== Proteins of human MM.1S multiple myeloma cells under solvent control (1 to 436 of 8301) ==

MM.1S is an established human multiple myeloma cell line grown in suspension culture. These cells were exposed to DMSO solvent alone for 24 hours as the control arm of a drug-treatment experiment, and their proteins were measured by isobaric-tag mass spectrometry.

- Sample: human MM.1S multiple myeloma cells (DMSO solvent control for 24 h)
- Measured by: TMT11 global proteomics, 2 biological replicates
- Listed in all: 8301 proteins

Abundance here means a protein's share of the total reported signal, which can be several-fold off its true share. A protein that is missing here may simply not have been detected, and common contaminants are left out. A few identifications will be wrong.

gene	protein	abundance (%)
MYH9	Myosin-9	0.43
AHNAK	Neuroblast differentiation-associated protein AHNAK	0.33
PLEC	Plectin	0.33
PRKDC	DNA-dependent protein kinase catalytic subunit	0.28
SPTAN1	Spectrin alpha chain, non-erythrocytic 1	0.24
HSP90B1	Endoplasmin	0.23
MACF1	Microtubule actin crosslinking factor 1	0.23
EEF1A1/EEF1A1P5	Elongation factor 1-alpha 1	0.23
SPTBN1	Spectrin beta chain, non-erythrocytic 1	0.22
DYNC1H1	Cytoplasmic dynein 1 heavy chain 1	0.21
VCP	Transitional endoplasmic reticulum ATPase	0.2
PARP1	Poly [ADP-ribose] polymerase 1	0.19
TLN1	Talin-1	0.19
HSP90AB1	Heat shock protein HSP 90-beta	0.18
EEF2	Elongation factor 2	0.18
ACTG1	Actin, cytoplasmic 2	0.18
NUMA1	Nuclear mitotic apparatus protein 1	0.18
PDIA4	Protein disulfide-isomerase A4	0.17
VIM	Vimentin	0.16
HSPA5	Endoplasmic reticulum chaperone BiP	0.16
HSPD1	60 kDa heat shock protein, mitochondrial	0.16
CLTC	Clathrin heavy chain 1	0.16
GAPDH	Glyceraldehyde-3-phosphate dehydrogenase	0.16
FASN	Fatty acid synthase	0.15
LCP1	Plastin-2	0.15
RANBP2	E3 SUMO-protein ligase RanBP2	0.15
LRPPRC	Leucine-rich PPR motif-containing protein, mitochondrial	0.15
XRCC6	X-ray repair cross-complementing protein 6	0.15
EPRS1	Bifunctional glutamate/proline--tRNA ligase	0.14
P4HB	Protein disulfide-isomerase	0.14
ENO1	Alpha-enolase	0.14
TPR	Nucleoprotein TPR	0.14
PGK1	Phosphoglycerate kinase 1	0.14
PKM	Pyruvate kinase PKM	0.14
MSN	Moesin	0.14
TUBA1B	Tubulin alpha-1B chain	0.14
SNRNP200	U5 small nuclear ribonucleoprotein 200 kDa helicase	0.14
GCN1	Stalled ribosome sensor GCN1	0.13
PRPF8	Pre-mRNA-processing-splicing factor 8	0.13
FLNA	Filamin-A	0.13
CANX	Calnexin	0.12
XRCC5	X-ray repair cross-complementing protein 5	0.12
SND1	Staphylococcal nuclease domain-containing protein 1	0.12
EIF3A	Eukaryotic translation initiation factor 3 subunit A	0.12
MKI67	Proliferation marker protein Ki-67	0.12
HYOU1	Hypoxia up-regulated protein 1	0.12
IQGAP1	Ras GTPase-activating-like protein IQGAP1	0.12
CKAP5	Cytoskeleton-associated protein 5	0.12
ANXA6	Annexin A6	0.12
TXNDC5	Thioredoxin domain-containing protein 5	0.11
RRBP1	Ribosome-binding protein 1	0.11
ECPAS	Proteasome adapter and scaffold protein ECM29	0.11
HSPA8	Heat shock cognate 71 kDa protein	0.11
SMC1A	Structural maintenance of chromosomes protein 1A	0.11
NCL	Nucleolin	0.11
TOP2B	DNA topoisomerase 2-beta	0.11
GOLGB1	Golgin subfamily B member 1	0.11
CALR	Calreticulin	0.11
PDIA3	Protein disulfide-isomerase A3	0.11
UBR4	E3 ubiquitin-protein ligase UBR4	0.11
STIP1	Stress-induced-phosphoprotein 1	0.11
CFL1	Cofilin-1	0.11
TUBB4B	Tubulin beta-4B chain	0.1
CAND1	Cullin-associated NEDD8-dissociated protein 1	0.1
HNRNPM	Heterogeneous nuclear ribonucleoprotein M	0.1
LDHA	L-lactate dehydrogenase A chain	0.1
IPO5	Importin-5	0.1
UGGT1	UDP-glucose:glycoprotein glucosyltransferase 1	0.1
LMNB1	Lamin-B1	0.1
HSPA4	Heat shock 70 kDa protein 4	0.1
SUB1	Activated RNA polymerase II transcriptional coactivator p15	0.099
DHX9	ATP-dependent RNA helicase A	0.098
DDX5	Probable ATP-dependent RNA helicase DDX5	0.098
VARS1	Valine--tRNA ligase	0.097
HSPA9	Stress-70 protein, mitochondrial	0.096
MYH10	Myosin-10	0.095
COPA	Coatomer subunit alpha	0.095
CCT8	T-complex protein 1 subunit theta	0.093
ACTN4	Alpha-actinin-4	0.093
ACLY	ATP-citrate synthase	0.093
XPO1	Exportin-1	0.093
HNRNPU	Heterogeneous nuclear ribonucleoprotein U	0.092
CHD4	Chromodomain-helicase-DNA-binding protein 4	0.092
SMC3	Structural maintenance of chromosomes protein 3	0.091
TKT	Transketolase	0.09
MAP4	Microtubule-associated protein	0.09
VPS13C	Intermembrane lipid transfer protein VPS13C	0.089
GART	Trifunctional purine biosynthetic protein adenosine-3	0.089
HADHA	Trifunctional enzyme subunit alpha, mitochondrial	0.089
LARS1	Leucine--tRNA ligase, cytoplasmic	0.089
CCT5	T-complex protein 1 subunit epsilon	0.088
ACO2	Aconitate hydratase, mitochondrial	0.088
AKAP9	A-kinase anchor protein 9	0.088
HNRNPA2B1	Heterogeneous nuclear ribonucleoproteins A2/B1	0.088
ATP5F1A	ATP synthase F(1) complex subunit alpha, mitochondrial	0.087
AARS1	Alanine--tRNA ligase, cytoplasmic	0.087
EIF4G1	Eukaryotic translation initiation factor 4 gamma 1	0.087
GDI2	Rab GDP dissociation inhibitor beta	0.087
TOP2A	DNA topoisomerase 2-alpha	0.087
SMC4	Structural maintenance of chromosomes protein 4	0.085
RNF213	E3 ubiquitin-protein ligase RNF213	0.085
COPG1	Coatomer subunit gamma-1	0.085
TCP1	T-complex protein 1 subunit alpha	0.085
KPNB1	Importin subunit beta-1	0.085
PTK2B	Protein-tyrosine kinase 2-beta	0.084
CORO1A	Coronin-1A	0.084
HDLBP	Vigilin	0.083
ALDOA	Fructose-bisphosphate aldolase A	0.083
ILF3	Interleukin enhancer-binding factor 3	0.082
EIF5B	Eukaryotic translation initiation factor 5B	0.082
DIAPH1	Protein diaphanous homolog 1	0.082
USP7	Ubiquitin carboxyl-terminal hydrolase 7	0.082
PSMD2	26S proteasome non-ATPase regulatory subunit 2	0.082
GSTP1	Glutathione S-transferase P	0.082
ARHGDIB	Rho GDP-dissociation inhibitor 2	0.082
MCM3	DNA replication licensing factor MCM3	0.082
EIF4A1	Eukaryotic initiation factor 4A-I	0.082
SMC2	Structural maintenance of chromosomes protein 2	0.081
UBA1	Ubiquitin-like modifier-activating enzyme 1	0.081
GPI	Glucose-6-phosphate isomerase	0.081
RAD50	DNA repair protein RAD50	0.081
HNRNPD	Heterogeneous nuclear ribonucleoprotein D0	0.081
MCM5	DNA replication licensing factor MCM5	0.08
MYO6	Unconventional myosin-VI	0.08
YWHAE	14-3-3 protein epsilon	0.08
PFN1	Profilin-1	0.08
DDX46	Probable ATP-dependent RNA helicase DDX46	0.08
DST	Dystonin	0.08
TAGLN2	Transgelin-2	0.08
GANAB	Neutral alpha-glucosidase AB	0.08
CNDP2	Cytosolic non-specific dipeptidase	0.08
MCM6	DNA replication licensing factor MCM6	0.079
NONO	Non-POU domain-containing octamer-binding protein	0.079
HEATR1	HEAT repeat-containing protein 1	0.079
MCM4	DNA replication licensing factor MCM4	0.078
MTHFD1	C-1-tetrahydrofolate synthase, cytoplasmic	0.078
CSE1L	Exportin-2	0.077
TARS1	Threonine--tRNA ligase 1, cytoplasmic	0.077
TPI1	Triosephosphate isomerase	0.077
ADAR	Double-stranded RNA-specific adenosine deaminase	0.077
PCNA	Proliferating cell nuclear antigen	0.076
EEF1D	Elongation factor 1-delta	0.076
RRM2	Ribonucleoside-diphosphate reductase subunit M2	0.076
GMPS	GMP synthase [glutamine-hydrolyzing]	0.075
IQGAP2	Ras GTPase-activating-like protein IQGAP2	0.075
H2BC17/H2BC3	Histone H2B type 1-O	0.075
MCM2	DNA replication licensing factor MCM2	0.075
SMCHD1	Structural maintenance of chromosomes flexible hinge domain-containing protein 1	0.075
YARS1	Tyrosine--tRNA ligase, cytoplasmic	0.074
HNRNPR	Heterogeneous nuclear ribonucleoprotein R	0.074
SF3B1	Splicing factor 3B subunit 1	0.074
IGF2R	Cation-independent mannose-6-phosphate receptor	0.073
CENPF	Centromere protein F	0.073
DDB1	DNA damage-binding protein 1	0.073
EEF1G	Elongation factor 1-gamma	0.073
DDX3X	ATP-dependent RNA helicase DDX3X	0.073
HUWE1	E3 ubiquitin-protein ligase HUWE1	0.073
NAA15	N-alpha-acetyltransferase 15, NatA auxiliary subunit	0.072
ATP5F1B	ATP synthase F(1) complex subunit beta, mitochondrial	0.072
PPA1	Inorganic pyrophosphatase	0.072
IARS1	Isoleucine--tRNA ligase, cytoplasmic	0.072
EIF4G2	Eukaryotic translation initiation factor 4 gamma 2	0.072
PPIB	Peptidyl-prolyl cis-trans isomerase B	0.072
LDHB	L-lactate dehydrogenase B chain	0.072
HCFC1	Host cell factor 1	0.072
SF3B2	Splicing factor 3B subunit 2	0.071
FH	Fumarate hydratase, mitochondrial	0.071
RARS1	Arginine--tRNA ligase, cytoplasmic	0.071
MYO18A	Unconventional myosin-XVIIIa	0.071
NPEPPS	Puromycin-sensitive aminopeptidase	0.071
MDH2	Malate dehydrogenase, mitochondrial	0.071
DPYSL2	Dihydropyrimidinase-related protein 2	0.07
TPP2	Tripeptidyl-peptidase 2	0.07
CCT2	T-complex protein 1 subunit beta	0.07
IDH2	Isocitrate dehydrogenase [NADP], mitochondrial	0.07
TUFM	Elongation factor Tu, mitochondrial	0.07
NME2	Nucleoside diphosphate kinase B	0.07
SUPT16H	FACT complex subunit SPT16	0.07
POLR2A	DNA-directed RNA polymerase II subunit RPB1	0.07
PDCD6IP	Programmed cell death 6-interacting protein	0.069
MYCBP2	E3 ubiquitin-protein ligase MYCBP2	0.069
HSP90AA1	Heat shock protein HSP 90-alpha	0.068
RPN1	Dolichyl-diphosphooligosaccharide--protein glycosyltransferase subunit 1	0.067
COPB1	Coatomer subunit beta	0.067
CCT6A	T-complex protein 1 subunit zeta	0.067
CAD	Multifunctional protein CAD	0.067
LAP3	Cytosol aminopeptidase	0.066
SSB	Lupus La protein	0.066
RPL3	Large ribosomal subunit protein uL3	0.066
USP5	Ubiquitin carboxyl-terminal hydrolase 5	0.065
PAICS	Bifunctional phosphoribosylaminoimidazole carboxylase/phosphoribosylaminoimidazole succinocarboxamide synthetase	0.065
SFPQ	Splicing factor, proline- and glutamine-rich	0.065
PSMD1	26S proteasome non-ATPase regulatory subunit 1	0.065
CCT4	T-complex protein 1 subunit delta	0.065
CNOT1	CCR4-NOT transcription complex subunit 1	0.065
CCT7	T-complex protein 1 subunit eta	0.065
ATIC	Bifunctional purine biosynthesis protein ATIC	0.064
PA2G4	Proliferation-associated protein 2G4	0.064
MSH2	DNA mismatch repair protein Msh2	0.064
EFTUD2	116 kDa U5 small nuclear ribonucleoprotein component	0.064
EIF3B	Eukaryotic translation initiation factor 3 subunit B	0.064
MCM7	DNA replication licensing factor MCM7	0.064
CAST	Calpastatin	0.064
EEA1	Early endosome antigen 1	0.063
USP9X	Ubiquitin carboxyl-terminal hydrolase 9X	0.063
ACTR3	Actin-related protein 3	0.063
DDX1	ATP-dependent RNA helicase DDX1	0.063
CAP1	Adenylyl cyclase-associated protein 1	0.063
IFI16	Gamma-interferon-inducible protein 16	0.062
DOCK2	Dedicator of cytokinesis protein 2	0.062
SON	Protein SON	0.062
FMNL1	Formin-like protein 1	0.062
MDN1	Midasin	0.062
PDCD11	Protein RRP5 homolog	0.062
EZR	Ezrin	0.061
IMMT	MICOS complex subunit MIC60	0.061
MSH6	DNA mismatch repair protein Msh6	0.061
ERAP1	Endoplasmic reticulum aminopeptidase 1	0.061
VAV1	Proto-oncogene vav	0.061
PDS5A	Sister chromatid cohesion protein PDS5 homolog A	0.061
NUP214	Nuclear pore complex protein Nup214	0.06
HNRNPA3	Heterogeneous nuclear ribonucleoprotein A3	0.06
COPB2	Coatomer subunit beta'	0.06
PDS5B	Sister chromatid cohesion protein PDS5 homolog B	0.06
CORO7	Coronin-7	0.06
TOP1	DNA topoisomerase 1	0.06
PRRC2C	Protein PRRC2C	0.06
HNRNPK	Heterogeneous nuclear ribonucleoprotein K	0.06
FKBP4	Peptidyl-prolyl cis-trans isomerase FKBP4	0.059
ANXA5	Annexin A5	0.059
DDX21	Nucleolar RNA helicase 2	0.059
PABPC4	Polyadenylate-binding protein 4	0.059
SMARCA5	SWI/SNF-related matrix-associated actin-dependent regulator of chromatin subfamily A member 5	0.059
CCT3	T-complex protein 1 subunit gamma	0.059
IMPDH2	Inosine-5'-monophosphate dehydrogenase 2	0.059
MATR3	Matrin-3	0.058
DDX17	Probable ATP-dependent RNA helicase DDX17	0.058
NSUN2	RNA cytosine C(5)-methyltransferase NSUN2	0.058
GARS1	Glycine--tRNA ligase	0.058
HCLS1	Hematopoietic lineage cell-specific protein	0.058
TRRAP	Transformation/transcription domain-associated protein	0.058
WDR1	WD repeat-containing protein 1	0.058
USO1	General vesicular transport factor p115	0.058
PPP2R1A	Serine/threonine-protein phosphatase 2A 65 kDa regulatory subunit A alpha isoform	0.058
NUP153	Nuclear pore complex protein Nup153	0.058
HMGB2	High mobility group protein B2	0.058
HNRNPA1	Heterogeneous nuclear ribonucleoprotein A1	0.057
FLII	Protein flightless-1 homolog	0.057
ARHGEF2	Rho guanine nucleotide exchange factor 2	0.057
GTF2I	General transcription factor II-I	0.057
PPIA	Peptidyl-prolyl cis-trans isomerase A	0.057
TPM3	Tropomyosin alpha-3 chain	0.057
DNAJC13	DnaJ homolog subfamily C member 13	0.057
USP14	Ubiquitin carboxyl-terminal hydrolase 14	0.057
PSAP	Prosaposin	0.057
RPL4	Large ribosomal subunit protein uL4	0.057
TRIM28	Transcription intermediary factor 1-beta	0.057
DSP	Desmoplakin	0.057
KIF5B	Kinesin-1 heavy chain	0.056
TALDO1	Transaldolase	0.056
KHSRP	Far upstream element-binding protein 2	0.056
RPLP0/RPLP0P6	Large ribosomal subunit protein uL10	0.056
RPS3	Small ribosomal subunit protein uS3	0.056
RECQL	ATP-dependent DNA helicase Q1	0.056
SLC25A6	ADP/ATP translocase 3	0.056
SF3A1	Splicing factor 3A subunit 1	0.056
SRRT	Serrate RNA effector molecule homolog	0.056
TXN	Thioredoxin	0.056
AP2B1	AP-2 complex subunit beta	0.056
ANXA2/ANXA2P2	Annexin A2	0.056
MARS1	Methionine--tRNA ligase, cytoplasmic	0.056
DNMT1	DNA (cytosine-5)-methyltransferase 1	0.055
HNRNPUL2	Heterogeneous nuclear ribonucleoprotein U-like protein 2	0.055
AP3B1	AP-3 complex subunit beta-1	0.055
LARP1	La-related protein 1	0.055
RIF1	Telomere-associated protein RIF1	0.055
CSDE1	Cold shock domain-containing protein E1	0.054
MVP	Major vault protein	0.054
GFPT1	Glutamine--fructose-6-phosphate aminotransferase [isomerizing] 1	0.054
MTREX	Exosome RNA helicase MTR4	0.054
RPS3A	Small ribosomal subunit protein eS1	0.054
UBA2	SUMO-activating enzyme subunit 2	0.053
SMARCA2	SWI/SNF-related matrix-associated actin-dependent regulator of chromatin subfamily A member 2	0.053
TNPO1	Transportin-1	0.053
SAFB	Scaffold attachment factor B1	0.053
RRM1	Ribonucleoside-diphosphate reductase large subunit	0.053
OPA1	Dynamin-like GTPase OPA1, mitochondrial	0.053
LRBA	Lipopolysaccharide-responsive and beige-like anchor protein	0.053
BIRC6	Dual E2 ubiquitin-conjugating enzyme/E3 ubiquitin-protein ligase BIRC6	0.053
ABCE1	ATP-binding cassette sub-family E member 1	0.053
UTP20	Small subunit processome component 20 homolog	0.053
NNT	NAD(P) transhydrogenase, mitochondrial	0.053
NOP58	Nucleolar protein 58	0.052
UBR5	E3 ubiquitin-protein ligase UBR5	0.052
PRDX1	Peroxiredoxin-1	0.052
NOMO2	BOS complex subunit NOMO2	0.052
SYNCRIP	Heterogeneous nuclear ribonucleoprotein Q	0.052
RPSA	Small ribosomal subunit protein uS2	0.052
NAP1L4	Nucleosome assembly protein 1-like 4	0.052
SYMPK	Symplekin	0.052
MYO5A	Unconventional myosin-Va	0.052
LIG1	DNA ligase 1	0.052
RPS2	Small ribosomal subunit protein uS5	0.052
TCOF1	Treacle protein	0.052
DNM2	Dynamin-2	0.051
HSPH1	Heat shock protein 105 kDa	0.051
DCTN1	Dynactin subunit 1	0.051
PABPC1/PABPC3	Polyadenylate-binding protein 1	0.051
FARSB	Phenylalanine--tRNA ligase beta subunit	0.051
DDX39A	ATP-dependent RNA helicase DDX39A	0.051
NCAPD2	Condensin complex subunit 1	0.051
HSPA4L	Heat shock 70 kDa protein 4L	0.051
NUP93	Nuclear pore complex protein Nup93	0.051
AP3D1	AP-3 complex subunit delta-1	0.051
TOMM70	Mitochondrial import receptor subunit TOM70	0.051
NASP	Nuclear autoantigenic sperm protein	0.051
PBRM1	Protein polybromo-1	0.051
MRE11	Double-strand break repair protein MRE11	0.051
GFM1	Elongation factor G, mitochondrial	0.05
ASNS	Asparagine synthetase [glutamine-hydrolyzing]	0.05
SRSF1	Serine/arginine-rich splicing factor 1	0.05
NPM1	Nucleophosmin	0.05
SF3B3	Splicing factor 3B subunit 3	0.05
PRMT1	Protein arginine N-methyltransferase 1	0.05
ATP1A1	Sodium/potassium-transporting ATPase subunit alpha-1	0.05
RUVBL2	RuvB-like 2	0.05
CUL1	Cullin-1	0.05
RPS4X	Small ribosomal subunit protein eS4, X isoform	0.05
PSMD3	26S proteasome non-ATPase regulatory subunit 3	0.05
OLA1	Obg-like ATPase 1	0.05
XRN2	5'-3' exoribonuclease 2	0.05
RPL10A	Large ribosomal subunit protein uL1	0.05
RPA1	Replication protein A 70 kDa DNA-binding subunit	0.05
SHMT2	Serine hydroxymethyltransferase, mitochondrial	0.049
RBMX	RNA-binding motif protein, X chromosome	0.049
UBA6	Ubiquitin-like modifier-activating enzyme 6	0.049
CACYBP	Calcyclin-binding protein	0.049
SART3	Spliceosome associated factor 3, U4/U6 recycling protein	0.049
ATP2A2	Sarcoplasmic/endoplasmic reticulum calcium ATPase 2	0.049
EIF3M	Eukaryotic translation initiation factor 3 subunit M	0.049
PRKCSH	Glucosidase 2 subunit beta	0.049
PSMC4	26S proteasome regulatory subunit 6B	0.049
RACK1	Small ribosomal subunit protein RACK1	0.049
PRPF6	Pre-mRNA-processing factor 6	0.049
ASCC3	Activating signal cointegrator 1 complex subunit 3	0.048
HNRNPF	Heterogeneous nuclear ribonucleoprotein F	0.048
UFL1	E3 UFM1-protein ligase 1	0.048
GSPT1	Eukaryotic peptide chain release factor GTP-binding subunit ERF3A	0.048
NUP98	Nuclear pore complex protein Nup98-Nup96	0.048
CCAR2	Cell cycle and apoptosis regulator protein 2	0.048
SEC23B	Protein transport protein Sec23B	0.048
YWHAG	14-3-3 protein gamma	0.048
HSD17B4	Peroxisomal multifunctional enzyme type 2	0.048
PSMC5	26S proteasome regulatory subunit 8	0.048
NUP205	Nuclear pore complex protein Nup205	0.048
SERBP1	SERPINE1 mRNA-binding protein 1	0.048
THRAP3	Thyroid hormone receptor-associated protein 3	0.048
MYO1D	Unconventional myosin-Id	0.048
LMNB2	Lamin-B2	0.048
CARS1	Cysteine--tRNA ligase, cytoplasmic	0.048
PGAM1	Phosphoglycerate mutase 1	0.048
DDX6	Probable ATP-dependent RNA helicase DDX6	0.048
POLR2B	DNA-directed RNA polymerase II subunit RPB2	0.048
PHB1	Prohibitin 1	0.048
ALDH9A1	4-trimethylaminobutyraldehyde dehydrogenase	0.048
ACADVL	Very long-chain specific acyl-CoA dehydrogenase, mitochondrial	0.048
PSMD11	26S proteasome non-ATPase regulatory subunit 11	0.048
TRAP1	Heat shock protein 75 kDa, mitochondrial	0.048
VPS35	Vacuolar protein sorting-associated protein 35	0.048
SUPT5H	Transcription elongation factor SPT5	0.048
LONP1	Lon protease homolog, mitochondrial	0.047
HNRNPUL1	Heterogeneous nuclear ribonucleoprotein U-like protein 1	0.047
PCNT	Pericentrin	0.047
EIF3CL	Eukaryotic translation initiation factor 3 subunit C-like protein	0.047
DLAT	Dihydrolipoyllysine-residue acetyltransferase component of pyruvate dehydrogenase complex, mitochondrial	0.047
CD2AP	CD2-associated protein	0.047
VDAC1	Non-selective voltage-gated ion channel VDAC1	0.047
ROCK1	Rho-associated protein kinase 1	0.047
DOCK8	Dedicator of cytokinesis protein 8	0.047
KTN1	Kinectin	0.047
ATP6V1A	V-type proton ATPase catalytic subunit A	0.047
HTATSF1	17S U2 SnRNP complex component HTATSF1	0.047
HARS1	Histidine--tRNA ligase, cytoplasmic	0.047
EPS15	Epidermal growth factor receptor substrate 15	0.047
AP2A1	AP-2 complex subunit alpha-1	0.047
EIF2S2	Eukaryotic translation initiation factor 2 subunit 2	0.047
PCM1	Pericentriolar material 1 protein	0.047
PDIA6	Protein disulfide-isomerase A6	0.046
DPP3	Dipeptidyl peptidase 3	0.046
YWHAZ	14-3-3 protein zeta/delta	0.046
PI4KA	Phosphatidylinositol 4-kinase alpha	0.046
EIF4A3	Eukaryotic initiation factor 4A-III	0.046
TNS3	Tensin-3	0.046
PRDX6	Peroxiredoxin-6	0.046
KIF11	Kinesin-like protein KIF11	0.046
HNRNPC	Heterogeneous nuclear ribonucleoproteins C1/C2	0.046
DDX19A	ATP-dependent RNA helicase DDX19A	0.046
SMARCC1	SWI/SNF complex subunit SMARCC1	0.046
THOC2	THO complex subunit 2	0.046
TES	Testin	0.046
UBTF	Nucleolar transcription factor 1	0.046
ARHGAP45	Rho GTPase-activating protein 45	0.046
FANCI	Fanconi anemia group I protein	0.045
LMNA	Prelamin-A/C	0.045
DARS1	Aspartate--tRNA ligase, cytoplasmic	0.045
UPF1	Regulator of nonsense transcripts 1	0.045
SAMHD1	Deoxynucleoside triphosphate triphosphohydrolase SAMHD1	0.045
ACSL4	Long-chain-fatty-acid--CoA ligase 4	0.045
QARS1	Glutamine--tRNA ligase	0.045
MYL12A/MYL9	Myosin regulatory light chain 12A	0.045
PFAS	Phosphoribosylformylglycinamidine synthase	0.045
SRPRA	Signal recognition particle receptor subunit alpha	0.045
POLR1A	DNA-directed RNA polymerase I subunit RPA1	0.045
HNRNPH1	Heterogeneous nuclear ribonucleoprotein H	0.045
PSMD13	26S proteasome non-ATPase regulatory subunit 13	0.045
TFRC	Transferrin receptor protein 1	0.045
GCC2	GRIP and coiled-coil domain-containing protein 2	0.045
NAP1L1	Nucleosome assembly protein 1-like 1	0.044
ETF1	Eukaryotic peptide chain release factor subunit 1	0.044
CLASP1	CLIP-associating protein 1	0.044
THOP1	Thimet oligopeptidase	0.044
TCERG1	Transcription elongation regulator 1	0.044
PITRM1	Presequence protease, mitochondrial	0.044
GBF1	Golgi-specific brefeldin A-resistance guanine nucleotide exchange factor 1	0.044
SEC31A	Protein transport protein Sec31A	0.044
DNM1L	Dynamin-1-like protein	0.044
UGP2	UTP--glucose-1-phosphate uridylyltransferase	0.044
MAN2A1	Alpha-mannosidase 2	0.044
ABCF2	ATP-binding cassette sub-family F member 2	0.044
DNAJC3	DnaJ homolog subfamily C member 3	0.044
EIF2S3/EIF2S3B	Eukaryotic translation initiation factor 2 subunit 3	0.044
ALDH18A1	Delta-1-pyrroline-5-carboxylate synthase	0.044
PGM1	Phosphoglucomutase-1	0.044
SMARCC2	SWI/SNF complex subunit SMARCC2	0.043
MYBBP1A	Myb-binding protein 1A	0.043
ARCN1	Coatomer subunit delta	0.043

Large cytoskeletal and scaffold proteins (non-muscle myosin-9, AHNAK, plectin, spectrins) and DNA-PK rank high, as is common when signal from many peptides is summed for long proteins. ER chaperones such as endoplasmin, BiP and PDIA4 reflect the secretory machinery of plasma cells, and Ki-67 among the top proteins fits a rapidly dividing line.